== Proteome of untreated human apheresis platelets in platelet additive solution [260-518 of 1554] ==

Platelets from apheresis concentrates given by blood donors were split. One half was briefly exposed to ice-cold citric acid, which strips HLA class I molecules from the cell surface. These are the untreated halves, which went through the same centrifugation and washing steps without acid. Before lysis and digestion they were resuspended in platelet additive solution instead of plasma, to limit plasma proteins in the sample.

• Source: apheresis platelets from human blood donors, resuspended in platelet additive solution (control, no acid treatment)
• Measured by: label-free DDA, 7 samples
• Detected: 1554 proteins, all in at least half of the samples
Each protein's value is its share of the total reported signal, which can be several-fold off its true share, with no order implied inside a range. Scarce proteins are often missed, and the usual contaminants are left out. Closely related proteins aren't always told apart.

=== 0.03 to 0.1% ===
symbol	protein_id	description
ACLY	P53396	ATP-citrate synthase
CCT2	P78371	T-complex protein 1 subunit beta
F11R	Q9Y624	Junctional adhesion molecule A
MAVS	Q7Z434	Mitochondrial antiviral-signaling protein
NNT	Q13423	NAD(P) transhydrogenase, mitochondrial
PCBP1	Q15365	Poly(rC)-binding protein 1
RAB6B	Q9NRW1	Ras-related protein Rab-6B
RASA3	Q14644	Ras GTPase-activating protein 3
RASGRP2	Q7LDG7	RAS guanyl-releasing protein 2
SEPTIN2	Q15019	Septin-2
SLC25A3	Q00325	Solute carrier family 25 member 3
TGFB1	P01137	Transforming growth factor beta-1 proprotein
TPP1	O14773	Tripeptidyl-peptidase 1

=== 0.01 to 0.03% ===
gene	protein_id	name
A1BG	P04217	Alpha-1B-glycoprotein
ABHD16A	O95870	Phosphatidylserine lipase ABHD16A
ABI1	Q8IZP0	Abl interactor 1
ACADVL	P49748	Very long-chain specific acyl-CoA dehydrogenase, mitochondrial
ACO2	Q99798	Aconitate hydratase, mitochondrial
ADAM10	O14672	Disintegrin and metalloproteinase domain-containing protein 10
AHSG	P02765	Alpha-2-HS-glycoprotein
AK1	P00568	Adenylate kinase isoenzyme 1
AK2	P54819	Adenylate kinase 2, mitochondrial
AK3	Q9UIJ7	GTP:AMP phosphotransferase AK3, mitochondrial
AKR7A2	O43488	Aflatoxin B1 aldehyde reductase member 2
ALAD	P13716	Delta-aminolevulinic acid dehydratase
AMPD2	Q01433	AMP deaminase 2
ANXA3	P12429	Annexin A3
APOA2	P02652	Apolipoprotein A-II
APOB	P04114	Apolipoprotein B-100
APOH	P02749	Beta-2-glycoprotein 1
ARHGAP45	Q92619	Rho GTPase-activating protein 45
ASAP1	Q9ULH1	Arf-GAP with SH3 domain, ANK repeat and PH domain-containing protein 1
ASAP2	O43150	Arf-GAP with SH3 domain, ANK repeat and PH domain-containing protein 2
ATIC	P31939	Bifunctional purine biosynthesis protein ATIC
ATP2A2	P16615	Sarcoplasmic/endoplasmic reticulum calcium ATPase 2
ATP5PD	O75947	ATP synthase peripheral stalk subunit d, mitochondrial
ATP5PO	P48047	ATP synthase peripheral stalk subunit OSCP, mitochondrial
ATP6V1A	P38606	V-type proton ATPase catalytic subunit A
BTK	Q06187	Tyrosine-protein kinase BTK
C1QBP	Q07021	Complement component 1 Q subcomponent-binding protein, mitochondrial
C4B	P0C0L5	Complement C4-B
CALU	O43852	Calumenin
CAMK1	Q14012	Calcium/calmodulin-dependent protein kinase type 1
CAND1	Q86VP6	Cullin-associated NEDD8-dissociated protein 1
CCT3	P49368	T-complex protein 1 subunit gamma
CCT4	P50991	T-complex protein 1 subunit delta
CCT5	P48643	T-complex protein 1 subunit epsilon
CCT6A	P40227	T-complex protein 1 subunit zeta
CCT7	Q99832	T-complex protein 1 subunit eta
CCT8	P50990	T-complex protein 1 subunit theta
CD226	Q15762	CD226 antigen
CD47	Q08722	Leukocyte surface antigen CD47
CD84	Q9UIB8	SLAM family member 5
CDC42	P60953	Cell division control protein 42 homolog
CDV3	Q9UKY7	Protein CDV3 homolog
CFH	P08603	Complement factor H
CKAP5	Q14008	Cytoskeleton-associated protein 5
CLIC4	Q9Y696	Chloride intracellular channel protein 4
CLINT1	Q14677	Clathrin interactor 1
CMPK1	P30085	UMP-CMP kinase
CMTM5	Q96DZ9	CKLF-like MARVEL transmembrane domain-containing protein 5
CNDP2	Q96KP4	Cytosolic non-specific dipeptidase
CNST	Q6PJW8	Consortin
COPA	P53621	Coatomer subunit alpha
CORO1B	Q9BR76	Coronin-1B
COX5A	P20674	Cytochrome c oxidase subunit 5A, mitochondrial
COX5B	P10606	Cytochrome c oxidase subunit 5B, mitochondrial
CP	P00450	Ceruloplasmin
CSK	P41240	Tyrosine-protein kinase CSK
DCTN1	Q14203	Dynactin subunit 1
DECR1	Q16698	2,4-dienoyl-CoA reductase [(3E)-enoyl-CoA-producing], mitochondrial
DNM1	Q05193	Dynamin-1
DNM2	P50570	Dynamin-2
DOK1	Q99704	Docking protein 1
DOK2	O60496	Docking protein 2
DOK3	Q7L591	Docking protein 3
DPYSL2	Q16555	Dihydropyrimidinase-related protein 2
DUSP3	P51452	Dual specificity protein phosphatase 3
ECE1	P42892	Endothelin-converting enzyme 1
EEF1A1P5/EEF1A1/EEF1A2	Q5VTE0	Putative elongation factor 1-alpha-like 3
EEF1B2	P24534	Elongation factor 1-beta
EEF1G	P26641	Elongation factor 1-gamma
EIF4A1	P60842	Eukaryotic initiation factor 4A-I
EMD	P50402	Emerin
EPS15	P42566	Epidermal growth factor receptor substrate 15
EPS15L1	Q9UBC2	Epidermal growth factor receptor substrate 15-like 1
ERP29	P30040	Endoplasmic reticulum resident protein 29
ERP44	Q9BS26	Endoplasmic reticulum resident protein 44
ETFB	P38117	Electron transfer flavoprotein subunit beta
F2	P00734	Prothrombin
FAH	P16930	Fumarylacetoacetase
FASN	P49327	Fatty acid synthase
FBH1	Q8NFZ0	F-box DNA helicase 1
FHL1	Q13642	Four and a half LIM domains protein 1
FLII	Q13045	Protein flightless-1 homolog
GARS1	P41250	Glycine--tRNA ligase
GC	P02774	Vitamin D-binding protein
GDI1	P31150	Rab GDP dissociation inhibitor alpha
GNA13	Q14344	Guanine nucleotide-binding protein subunit alpha-13
GNAZ	P19086	Guanine nucleotide-binding protein G(z) subunit alpha
GNB1	P62873	Guanine nucleotide-binding protein G(I)/G(S)/G(T) subunit beta-1
GOT2	P00505	Aspartate aminotransferase, mitochondrial
GRAP2	O75791	GRB2-related adapter protein 2
GRB2	P62993	Growth factor receptor-bound protein 2
GSR	P00390	Glutathione reductase, mitochondrial
HADHA	P40939	Trifunctional enzyme subunit alpha, mitochondrial
HADHB	P55084	Trifunctional enzyme subunit beta, mitochondrial
HLA-B	P01889	HLA class I histocompatibility antigen, B alpha chain
HNRNPK	P61978	Heterogeneous nuclear ribonucleoprotein K
HPCAL1/HPCA	P37235	Hippocalcin-like protein 1
HPSE	Q9Y251	Heparanase
HRG	P04196	Histidine-rich glycoprotein
HSP90AB1	P08238	Heat shock protein HSP 90-beta
HSPA4	P34932	Heat shock 70 kDa protein 4
HSPA9	P38646	Stress-70 protein, mitochondrial
HYOU1	Q9Y4L1	Hypoxia up-regulated protein 1
IDH1	O75874	Isocitrate dehydrogenase [NADP] cytoplasmic
ITIH4	Q14624	Inter-alpha-trypsin inhibitor heavy chain H4
KALRN	O60229	Kalirin
KIF2A	O00139	Kinesin-like protein KIF2A
KIF5B	P33176	Kinesin-1 heavy chain
LAP3	P28838	Cytosol aminopeptidase
LCP2	Q13094	Lymphocyte cytosolic protein 2
LRRC59	Q96AG4	Leucine-rich repeat-containing protein 59
LRRFIP2	Q9Y608	Leucine-rich repeat flightless-interacting protein 2
LY6G6F	Q5SQ64	Lymphocyte antigen 6 complex locus protein G6f
LYN	P07948	Tyrosine-protein kinase Lyn
MACF1	Q9UPN3	Microtubule-actin cross-linking factor 1, isoforms 1/2/3/4/5
MANF	P55145	Mesencephalic astrocyte-derived neurotrophic factor
MAOB	P27338	Amine oxidase [flavin-containing] B
MCU	Q8NE86	Calcium uniporter protein, mitochondrial
MDH1	P40925	Malate dehydrogenase, cytoplasmic
ME2	P23368	NAD-dependent malic enzyme, mitochondrial
MGLL	Q99685	Monoglyceride lipase
MIF	P14174	Macrophage migration inhibitory factor
MPP1	Q00013	55 kDa erythrocyte membrane protein
MPST	P25325	3-mercaptopyruvate sulfurtransferase
MT-CO2	P00403	Cytochrome c oxidase subunit 2
MTHFD1	P11586	C-1-tetrahydrofolate synthase, cytoplasmic
MYCT1	Q8N699	Myc target protein 1
MYL1/MYL3	P05976	Myosin light chain 1/3, skeletal muscle isoform
MYLK	Q15746	Myosin light chain kinase, smooth muscle
MYO18A	Q92614	Unconventional myosin-XVIIIa
NAP1L4	Q99733	Nucleosome assembly protein 1-like 4
NAPRT	Q6XQN6	Nicotinate phosphoribosyltransferase
NBEAL2	Q6ZNJ1	Neurobeachin-like protein 2
NCK2	O43639	Cytoplasmic protein NCK2
NHERF1	O14745	Na(+)/H(+) exchange regulatory cofactor NHE-RF1
NID2	Q14112	Nidogen-2
NRGN	Q92686	Neurogranin
OLA1	Q9NTK5	Obg-like ATPase 1
OTUB1	Q96FW1	Ubiquitin thioesterase OTUB1
PACSIN2	Q9UNF0	Protein kinase C and casein kinase substrate in neurons protein 2
PAK2	Q13177	Serine/threonine-protein kinase PAK 2
PCMT1	P22061	Protein-L-isoaspartate(D-aspartate) O-methyltransferase
PDCD6IP	Q8WUM4	Programmed cell death 6-interacting protein
PDIA5	Q14554	Protein disulfide-isomerase A5
PEBP1	P30086	Phosphatidylethanolamine-binding protein 1
PFKL	P17858	ATP-dependent 6-phosphofructokinase, liver type
PGAM1	P18669	Phosphoglycerate mutase 1
PGLS	O95336	6-phosphogluconolactonase
PGM1	P36871	Phosphoglucomutase-1
PGM2	Q96G03	Phosphopentomutase
PGRMC1	O00264	Membrane-associated progesterone receptor component 1
PHB1	P35232	Prohibitin 1
PHB2	Q99623	Prohibitin-2
PLG	P00747	Plasminogen
PLIN3	O60664	Perilipin-3
PPIF	P30405	Peptidyl-prolyl cis-trans isomerase F, mitochondrial
PPM1A	P35813	Protein phosphatase 1A
PPM1F	P49593	Protein phosphatase 1F
PPP1CA	P62136	Serine/threonine-protein phosphatase PP1-alpha catalytic subunit
PPP2R1A	P30153	Serine/threonine-protein phosphatase 2A 65 kDa regulatory subunit A alpha isoform
PRDX3	P30048	Thioredoxin-dependent peroxide reductase, mitochondrial
PRKACB	P22694	cAMP-dependent protein kinase catalytic subunit beta
PRKAR2B	P31323	cAMP-dependent protein kinase type II-beta regulatory subunit
PRKCB	P05771	Protein kinase C beta type
PRKCSH	P14314	Glucosidase 2 subunit beta
PRUNE1	Q86TP1	Exopolyphosphatase PRUNE1
PSAP	P07602	Prosaposin
PSMA1	P25786	Proteasome subunit alpha type-1
PSMA7/PSMA8	O14818	Proteasome subunit alpha type-7
PSME1	Q06323	Proteasome activator complex subunit 1
PSTPIP2	Q9H939	Proline-serine-threonine phosphatase-interacting protein 2
PTK2	Q05397	Focal adhesion kinase 1
PTPN12	Q05209	Tyrosine-protein phosphatase non-receptor type 12
PYGL	P06737	Glycogen phosphorylase, liver form
RAB8A	P61006	Ras-related protein Rab-8A
RAC2	P15153	Ras-related C3 botulinum toxin substrate 2
RAD23B	P54727	UV excision repair protein RAD23 homolog B
RALB	P11234	Ras-related protein Ral-B
RAN	P62826	GTP-binding nuclear protein Ran
RDH11	Q8TC12	Retinol dehydrogenase 11
RGS10	O43665	Regulator of G-protein signaling 10
RGS18	Q9NS28	Regulator of G-protein signaling 18
RHOA	P61586	Transforming protein RhoA
RPN1	P04843	Dolichyl-diphosphooligosaccharide--protein glycosyltransferase subunit 1
RPN2	P04844	Dolichyl-diphosphooligosaccharide--protein glycosyltransferase subunit 2
SACM1L	Q9NTJ5	Phosphatidylinositol-3-phosphatase SAC1
SAR1A	Q9NR31	Small COPII coat GTPase SAR1A
SARG	Q9BW04	Specifically androgen-regulated gene protein
SARS1	P49591	Serine--tRNA ligase, cytoplasmic
SEPTIN11	Q9NVA2	Septin-11
SEPTIN5	Q99719	Septin-5
SEPTIN6	Q14141	Septin-6
SERPINB6	P35237	Serpin B6
SERPINE1	P05121	Plasminogen activator inhibitor 1
SKAP2	O75563	Src kinase-associated phosphoprotein 2
SND1	Q7KZF4	Staphylococcal nuclease domain-containing protein 1
SNTB1	Q13884	Beta-1-syntrophin
SPTAN1	Q13813	Spectrin alpha chain, non-erythrocytic 1
SPTB	P11277	Spectrin beta chain, erythrocytic
SRGN	P10124	Serglycin
STAT3	P40763	Signal transducer and activator of transcription 3
STAT5B	P51692	Signal transducer and activator of transcription 5B
STIP1	P31948	Stress-induced-phosphoprotein 1
STK24	Q9Y6E0	Serine/threonine-protein kinase 24
STX11	O75558	Syntaxin-11
SULT1A1/SULT1A2	P50225	Sulfotransferase 1A1
SULT1A4/SULT1A3	P0DMN0	Sulfotransferase 1A4
SYK	P43405	Tyrosine-protein kinase SYK
TALDO1	P37837	Transaldolase
TCP1	P17987	T-complex protein 1 subunit alpha
TJP2	Q9UDY2	Tight junction protein 2
TMEM40	Q8WWA1	Transmembrane protein 40
TNIK	Q9UKE5	TRAF2 and NCK-interacting protein kinase
TOR4A	Q9NXH8	Torsin-4A
TPD52L2	O43399	Tumor protein D54
TPP2	P29144	Tripeptidyl-peptidase 2
TST	Q16762	Thiosulfate sulfurtransferase
TTR	P02766	Transthyretin
TUFM	P49411	Elongation factor Tu, mitochondrial
TXN	P10599	Thioredoxin
TXNDC5	Q8NBS9	Thioredoxin domain-containing protein 5
TXNL1	O43396	Thioredoxin-like protein 1
UBA52/RPS27A/UBB/…	P62987	Ubiquitin-ribosomal protein eL40 fusion protein
UBA7	P41226	Ubiquitin-like modifier-activating enzyme 7
UBASH3B	Q8TF42	Ubiquitin-associated and SH3 domain-containing protein B
UBE2L3	P68036	Ubiquitin-conjugating enzyme E2 L3
UBE2N/UBE2NL	P61088	Ubiquitin-conjugating enzyme E2 N
UBE2O	Q9C0C9	(E3-independent) E2 ubiquitin-conjugating enzyme
UGP2	Q16851	UTP--glucose-1-phosphate uridylyltransferase
UQCRC1	P31930	Cytochrome b-c1 complex subunit 1, mitochondrial
UQCRC2	P22695	Cytochrome b-c1 complex subunit 2, mitochondrial
USP5	P45974	Ubiquitin carboxyl-terminal hydrolase 5
UTRN	P46939	Utrophin
VAPA	Q9P0L0	Vesicle-associated membrane protein-associated protein A
VDAC1	P21796	Non-selective voltage-gated ion channel VDAC1
VDAC2	P45880	Non-selective voltage-gated ion channel VDAC2
VDAC3	Q9Y277	Non-selective voltage-gated ion channel VDAC3
VPS4B	O75351	Vacuolar protein sorting-associated protein 4B
WASF2	Q9Y6W5	Actin-binding protein WASF2
WDR44	Q5JSH3	WD repeat-containing protein 44
WIPF1	O43516	WAS/WASL-interacting protein family member 1
XPNPEP1	Q9NQW7	Xaa-Pro aminopeptidase 1
YARS1	P54577	Tyrosine--tRNA ligase, cytoplasmic
YWHAB	P31946	14-3-3 protein beta/alpha
YWHAG	P61981	14-3-3 protein gamma
YWHAQ	P27348	14-3-3 protein theta